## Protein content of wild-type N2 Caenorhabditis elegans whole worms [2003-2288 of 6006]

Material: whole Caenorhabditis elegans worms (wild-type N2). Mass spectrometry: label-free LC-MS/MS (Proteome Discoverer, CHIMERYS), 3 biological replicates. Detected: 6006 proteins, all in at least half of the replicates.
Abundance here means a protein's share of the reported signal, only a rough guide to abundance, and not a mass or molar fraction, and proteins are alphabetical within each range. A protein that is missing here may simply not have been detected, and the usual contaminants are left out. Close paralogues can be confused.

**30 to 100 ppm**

| Symbol | Name |
| --- | --- |
| aakg-2 | AMP-Activated protein Kinase Gamma subunit |
| acdh-13 | Acyl CoA DeHydrogenase |
| acl-14 | PlsC domain-containing protein |
| akt-1 | Serine/threonine-protein kinase akt-1 |
| aly-1 | FoP_duplication domain-containing protein |
| arl-1 | ADP-ribosylation factor-like protein 1 |
| B0238.9 | Headcase N-terminal domain-containing protein |
| bca-1 | Beta carbonic anhydrase 1 |
| C08B11.9 | Uncharacterized protein C08B11.9 |
| C08B6.8 | Probable oligoribonuclease |
| C11D2.4 | Queuosine salvage protein |
| C15C6.3 | YTH domain-containing protein |
| C24A3.2 | Neuropeptide-like peptide 36 |
| C32D5.8 | Thioredoxin domain-containing protein |
| C33F10.14 | Semialdhyde_dh domain-containing protein |
| C37H5.5 | Nucleolar complex protein 3 homolog |
| C47B2.2 | Uracil phosphoribosyltransferase homolog |
| C48E7.1 | Uncharacterized protein |
| C53A5.6 | RING-type domain-containing protein |
| cdc-42 | Cell division control protein 42 homolog |
| cdd-1 | Cytidine deaminase |
| cdr-2 | CaDmium Responsive |
| CELE_D1022.4 | DLH domain-containing protein |
| CELE_F01F1.15 | DUF3456 domain-containing protein |
| CELE_F17A9.5 | Oxidored_FMN domain-containing protein |
| CELE_F18A1.7 | CPG4 domain-containing protein |
| CELE_F18C12.3 | Serum response factor-binding protein 1 |
| CELE_F20G2.1 | C-factor |
| CELE_F27C1.6 | Small-subunit processome |
| CELE_F29B9.11 | Cytochrome c oxidase polypeptide VIIc |
| CELE_F30F8.9 | LETM1 domain-containing protein |
| CELE_F37C4.6 | Amino_oxidase domain-containing protein |
| CELE_F40F8.11 | NADAR domain-containing protein |
| CELE_F41G3.6 | DUF2013 domain-containing protein |
| CELE_F49C12.9 | UBA domain-containing protein |
| CELE_F53B3.6 | RNA-binding protein 6 |
| CELE_F53G2.12 | Complex1_LYR_dom domain-containing protein |
| CELE_F53H4.2 | DUF725 domain-containing protein |
| CELE_F56B3.11 | Mitochondrial import inner membrane translocase subunit Tim21 |
| CELE_F56D5.3 | Oxidored_FMN domain-containing protein |
| CELE_F58B3.4 | NUC153 domain-containing protein |
| CELE_H05C05.1 | RRM domain-containing protein |
| CELE_K02F3.9 | DUF148 domain-containing protein |
| CELE_K11H12.7 | Protein quiver |
| CELE_R07E3.1 | Papain family cysteine protease |
| CELE_R08E3.1 | EGF-like domain-containing protein |
| CELE_R10H10.3 | CUB domain-containing protein |
| CELE_R31.2 | ANK_REP_REGION domain-containing protein |
| CELE_R74.8 | RING-type domain-containing protein |
| CELE_T01B7.5 | Sas10 domain-containing protein |
| CELE_T04F3.1 | Aminotran_1_2 domain-containing protein |
| CELE_T04G9.4 | L-aminoadipate-semialdehyde dehydrogenase-phosphopantetheinyl transferase |
| CELE_T07D3.9 | HotDog ACOT-type domain-containing protein |
| CELE_T20G5.9 | Partner of Y14 and mago |
| CELE_T21B10.3 | THO complex subunit 2 |
| CELE_W09D10.1 | Arf-GAP domain-containing protein |
| CELE_Y116A8C.30 | NADH dehydrogenase [ubiquinone] 1 alpha subcomplex subunit 12 |
| CELE_Y26E6A.3 | Methyltransferase-like 26 |
| CELE_Y32F6B.1 | Solute carrier organic anion transporter family member |
| CELE_Y37D8A.19 | Secreted protein |
| CELE_Y40H7A.4 | Methyltransf_21 domain-containing protein |
| CELE_Y45F10B.13 | Chitin-binding type-2 domain-containing protein |
| CELE_Y45G5AL.1 | Late endosomal/lysosomal adaptor and MAPK and MTOR activator 1 |
| CELE_Y47G6A.18 | Golgi phosphoprotein 3-like |
| CELE_Y48C3A.3 | Failed axon connections homolog |
| CELE_Y53F4B.18 | Amidase domain-containing protein |
| CELE_Y53G8AR.9 | Zinc finger CCCH domain-containing protein 10 |
| CELE_Y54E2A.4 | SEC63 domain-containing protein |
| CELE_Y54F10AL.1 | GDT1 family protein |
| CELE_Y56A3A.19 | Acyl carrier protein |
| CELE_Y57A10A.26 | GST N-terminal domain-containing protein |
| CELE_Y94H6A.5 | ATP-dependent RNA helicase |
| CELE_ZK1098.11 | Protein NATD1 |
| CELE_ZK792.5 | PUM-HD domain-containing protein |
| CELE_ZK822.2 | DUF148 domain-containing protein |
| cest-4 | COesterase domain-containing protein |
| cfim-2 | Cleavage Factor IM (CFIm) homolog |
| cft-1 | Cystic Fibrosis Transmembrane conductance regulator homolog |
| cka-1 | Choline Kinase A |
| clec-150 | C-type lectin domain-containing protein |
| col-160 | Col_cuticle_N domain-containing protein |
| comt-3 | Catechol-O-MethylTransferase family |
| coq-1 | COenzyme Q (Ubiquinone) biosynthesis |
| cpf-2 | RRM domain-containing protein |
| cpi-2 | Cystatin cpi-2 |
| cpna-1 | Copine family protein 1 |
| crn-1 | Flap endonuclease 1 |
| csn-5 | COP9 signalosome complex subunit 5 |
| ctg-1 | Protein ctg-1 |
| cup-2 | Derlin-1 |
| dad-1 | Dolichyl-diphosphooligosaccharide--protein glycosyltransferase subunit dad-1 |
| ddx-46 | RNA helicase |
| deps-1 | P-granule-associated protein deps-1 |
| dgn-1 | Dystroglycan 1 |
| dhcr-24 | Delta(24)-sterol reductase homolog dhcr-24 |
| dhfr-1 | Putative dihydrofolate reductase |
| dhp-2 | Dihydropyrimidinase 2 |
| dhs-11 | DeHydrogenases, Short chain |
| dhs-22 | DeHydrogenases, Short chain |
| dnc-3 | DyNactin Complex component |
| dnj-16 | J domain-containing protein |
| dnj-25 | J domain-containing protein |
| dnj-30 | J domain-containing protein |
| dnj-9 | J domain-containing protein |
| dpf-3 | Dipeptidyl Peptidase Four (IV) family |
| dph-5 | diphthine methyl ester synthase |
| dpy-28 | Condensin complex subunit 1 |
| dut-1 | Deoxyuridinetriphosphatase |
| dyrb-1 | Dynein light chain roadblock |
| ehs-1 | EHS-1 |
| ekl-6 | RTP1_C1 domain-containing protein |
| elc-1 | Elongin-C |
| elpc-2 | Elongator complex protein 2 |
| emb-30 | Abnormal embryogenesis protein 30 |
| emr-1 | Emerin homolog 1 |
| ent-1 | Equilibrative Nucleoside Transporter |
| epg-3 | Ectopic P granules protein 3 |
| evl-14 | Cnd1 domain-containing protein |
| exos-1 | Exosome complex component CSL4 homolog |
| F19C6.2 | Uncharacterized protein F19C6.2 |
| F37F2.2 | Probable signal recognition particle 19 kDa protein |
| F44B9.8 | Probable replication factor C subunit 5 |
| F44E2.8 | Uncharacterized protein F44E2.8 |
| F44G4.1 | Brix domain-containing protein F44G4.1 |
| F46B6.12 | UPF0587 protein F46B6.12 |
| fcp-1 | RNA polymerase II subunit A C-terminal domain phosphatase |
| fgt-1 | Facilitated glucose transporter protein 1 |
| fnta-1 | FarNesylTransferase, Alpha subunit |
| ger-1 | GDP-L-fucose synthase |
| gip-2 | Gamma-tubulin interacting protein 2 |
| glrx-22 | Glutaredoxin domain-containing protein |
| gls-1 | Germline survival defective-1 |
| grd-10 | Ground-like domain-containing protein |
| hat-1 | Histone acetyltransferase type B catalytic subunit |
| hcp-2 | HoloCentric chromosome binding Protein |
| hex-1 | Beta-hexosaminidase A |
| hmg-3 | FACT complex subunit ssrp1-B |
| hpo-31 | CCA tRNA nucleotidyltransferase 1, mitochondrial |
| ife-2 | Eukaryotic translation initiation factor 4E-2 |
| imb-2 | Importin N-terminal domain-containing protein |
| inx-15 | Innexin |
| ipla-1 | Intracellular phospholipase A1 |
| K02C4.3 | Probable ubiquitin carboxyl-terminal hydrolase K02C4.3 |
| klo-1 | KLOtho (Mammalian aging-associated protein) homolog |
| let-363 | Target of rapamycin homolog |
| lin-5 | Spindle apparatus protein lin-5 |
| lin-9 | Protein lin-9 |
| lis-1 | Lissencephaly-1 homolog |
| lpin-1 | LNS2 domain-containing protein |
| mac-1 | Protein mac-1 |
| mct-2 | MFS domain-containing protein |
| mec-12 | Tubulin alpha-3 chain |
| mel-28 | Protein mel-28 |
| mfsd-6 | MFS_1_like domain-containing protein |
| mlc-7 | Myosin Light Chain |
| mlp-1 | LIM zinc-binding domain-containing protein |
| moag-4 | Modifier of protein aggregation 4 |
| mog-5 | Probable pre-mRNA-splicing factor ATP-dependent RNA helicase mog-5 |
| mppb-1 | Mitochondrial-processing peptidase subunit beta |
| mrpl-1 | Mitochondrial Ribosomal Protein, Large |
| mrpl-13 | Mitochondrial Ribosomal Protein, Large |
| mrpl-17 | 39S ribosomal protein L17, mitochondrial |
| mrpl-38 | Mitochondrial Ribosomal Protein, Large |
| mrpl-41 | Large ribosomal subunit protein mL41 |
| mrpl-48 | Ribosomal_S10 domain-containing protein |
| mrps-7 | Small ribosomal subunit protein uS7m |
| msh-6 | DNA mismatch repair protein |
| mtm-1 | Phosphatidylinositol-3,5-bisphosphate 3-phosphatase mtm-1 |
| mtx-2 | Metaxin-2 homolog |
| nas-11 | Zinc metalloproteinase nas-11 |
| nasp-1 | Protein NASP homolog 1 |
| ncam-1 | NCAM (Neural cell adhesion molecule) homolog |
| ncx-1 | Na/Ca eXchangers |
| ndub-2 | Probable NADH dehydrogenase [ubiquinone] 1 beta subcomplex subunit 2, mitochondrial |
| nduf-2.2 | Complex I-49kD |
| ned-8 | Ubiquitin-like protein NEDD8 |
| nhl-2 | NHL (Ring finger b-box coiled coil) domain containing |
| npp-22 | Nucleoporin ndc-1 |
| npp-23 | Nuclear Pore complex Protein |
| nprt-1 | Nicotinate phosphoribosyltransferase |
| nspg-13 | Nematode Specific Peptide family |
| nubp-1 | Cytosolic Fe-S cluster assembly factor NUBP1 homolog |
| pbo-1 | Ca2+/calmodulin-dependent protein phosphatase calcineurin subunit b |
| pgp-3 | Multidrug resistance protein pgp-3 |
| phf-5 | PHD finger-like domain-containing protein 5A |
| pid-3 | Protein pid-3 |
| pmp-2 | Peroxisomal Membrane Protein related |
| pola-1 | DNA polymerase |
| ppgn-1 | AAA domain-containing protein |
| pps-1 | Bifunctional 3'-phosphoadenosine 5'-phosphosulfate synthase pps-1 |
| pptr-2 | Serine/threonine protein phosphatase 2A regulatory subunit |
| prmt-5 | Protein arginine N-methyltransferase 5 |
| prmt-7 | Protein arginine N-methyltransferase 7 |
| prmt-9 | PRotein arginine MethylTransferase |
| pud-4 | PUD1_2 domain-containing protein |
| R151.8A | R151.8A protein |
| raga-1 | RAs-related GTP-binding protein A |
| ral-1 | RAL (Ras-related GTPase) homolog |
| rbc-1 | WD_REPEATS_REGION domain-containing protein |
| rbm-28 | RNA Binding Motif protein homolog |
| rbm-39 | RNA Binding Motif protein homolog |
| rha-1 | ATP-dependent RNA helicase A |
| riok-1 | Serine/threonine-protein kinase RIO1 |
| riok-2 | Serine/threonine-protein kinase RIO2 |
| rpac-19 | Probable DNA-directed RNA polymerases I and III subunit RPAC2 |
| rrp-1 | Ribosomal RNA processing protein 1 homolog |
| rskn-2 | Putative ribosomal protein S6 kinase alpha-2 |
| sec-31 | WD_REPEATS_REGION domain-containing protein |
| sfxn-1.5 | Sidoreflexin |
| smg-3 | MIF4G domain-containing protein |
| smrd-1 | SWI/SNF-related matrix-associated actin-dependent regulator of chromatin subfamily A containing DEAD/H box 1 homolog |
| smu-1 | Smu-1 suppressor of mec-8 and unc-52 protein |
| snap-29 | Soluble NSF attachment protein 29 |
| spk-1 | Serine/threonine-protein kinase spk-1 |
| spl-3 | Sphingosine Phosphate Lyase |
| srr-4 | Serpentine Receptor, class R |
| stim-1 | Stromal interaction molecule 1 |
| suox-1 | sulfite oxidase |
| swsn-2.2 | SWI/SNF chromatin-remodeling accessory subunit 2 |
| T13F2.2 | Putative RNA polymerase II transcriptional coactivator |
| T20B12.3 | Uncharacterized protein T20B12.3 |
| tac-1 | Transforming acid coiled-coil-containing protein 1 |
| tag-335 | Mannose-1-phosphate guanylyltransferase catalytic subunit beta |
| tbg-1 | Tubulin gamma chain |
| tbh-1 | Tyramine beta-hydroxylase |
| tmed-1 | GOLD domain-containing protein |
| tni-3 | Troponin I 3 |
| toca-1 | Transducer of Cdc42-dependent actin assembly protein 1 homolog |
| tpxl-1 | TPX2 (Targeting Protein for Xenopus Klp2)-Like |
| ttc-37 | TeTratriCopeptide repeat domain protein related |
| ttr-14 | TransThyretin-Related family domain |
| ttr-41 | TransThyretin-Related family domain |
| twk-18 | TWiK family of potassium channels protein 18 |
| ubr-1 | E3 ubiquitin-protein ligase ubr-1 |
| ufbp-1 | DDRGK domain-containing protein 1 |
| ufd-1 | Ubiquitin fusion degradation protein 1 homolog |
| ugt-17 | glucuronosyltransferase |
| ugt-29 | glucuronosyltransferase |
| ugt-49 | UDP-glucuronosyltransferase |
| unc-84 | Nuclear migration and anchoring protein unc-84 |
| unc-85 | Probable histone chaperone asf-1 |
| vps-11 | Vacuolar protein sorting-associated protein 11 homolog |
| vps-26 | Vacuolar protein sorting-associated protein 26 |
| vps-41 | Vacuolar protein sorting-associated protein 41 homolog |
| vti-1 | t-SNARE coiled-coil homology domain-containing protein |
| wdr-46 | WD repeat-containing protein 46 |
| zfr-1 | DZF domain-containing protein |
| ZK1127.4 | Protein BCCIP homolog |
| ZK353.9 | PITH domain-containing protein ZK353.9 |
| znf-622 | C2H2-type domain-containing protein |
| zyg-12 | Zygote defective protein 12 |

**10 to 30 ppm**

| Symbol | Name |
| --- | --- |
| bpnt-1 | 3'(2'), 5'-BisPhosphate NucleoTidase 1 homolog |
| C05D2.8 | DUF3598 domain-containing protein |
| C25H3.11 | Ricin B-type lectin domain-containing protein |
| C39D10.8 | DUF4440 domain-containing protein |
| C44B7.7 | gamma-glutamylcyclotransferase |
| C44E4.5 | NudC domain-containing protein 1 |
| CELE_F56C9.10 | BCAS3 domain-containing protein |
| CELE_F58B3.6 | IFRD domain-containing protein |
| CELE_K03B4.1 | Seryl-tRNA synthetase |
| CELE_T13C2.6 | EGF-like domain-containing protein |
| CELE_Y48G8AL.15 | NDK domain-containing protein |
| CELE_Y54H5A.2 | Protein HGH1 homolog |
| CELE_ZK484.3 | Histone H1 |
| cnb-1 | Protein phosphatase 2B regulatory subunit cnb-1 |
| col-140 | Col_cuticle_N domain-containing protein |
| cps-6 | Endonuclease G, mitochondrial |
| dhs-9 | DeHydrogenases, Short chain |
| gly-5 | Polypeptide N-acetylgalactosaminyltransferase 5 |
| hoe-1 | Zinc phosphodiesterase ELAC protein 2 homolog |
| K07C11.7 | UPF0046 protein K07C11.7 |
| let-858 | Pre-mRNA-splicing factor CWC22 homolog |
| lotr-1 | Lotus (LOTUS) and TudoR domain containing |
| mek-2 | Dual specificity mitogen-activated protein kinase kinase mek-2 |
| metl-1 | tRNA (guanine-N(7)-)-methyltransferase |
| mrpl-40 | Mitochondrial Ribosomal Protein, Large |
| nduo-4 | NADH-ubiquinone oxidoreductase chain 4 |
| nduo-5 | NADH-ubiquinone oxidoreductase chain 5 |
| npp-4 | Nuclear Pore complex Protein |
| pept-1 | Peptide transporter family 1 |
| pezo-1 | Piezo-type mechanosensitive ion channel component 1 |
| rfc-3 | RFC (DNA replication factor) family |
| T01D1.4 | Probable inactive acireductone dioxygenase 1 |
| trd-1 | Tetratricopeptide repeat-containing protein trd-1 |
| unc-82 | Protein kinase domain-containing protein |
| wrk-1 | Wrapper/Rega-1/Klingon homolog |